MAOB, Amine oxidase, Oryctolagus cuniculus [A0A5F9CSX3]

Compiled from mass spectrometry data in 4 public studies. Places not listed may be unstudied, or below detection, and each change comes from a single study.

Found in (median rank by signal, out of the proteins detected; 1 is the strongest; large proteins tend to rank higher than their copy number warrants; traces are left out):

* liver: #57 of 800 (3 studies, 54 to 90)
* liver (Oryctolagus cuniculus with Rabbit haemorrhagic disease virus): #200 of 1200 (1 study)
* heart left ventricle: #1200 of 4300 (1 study)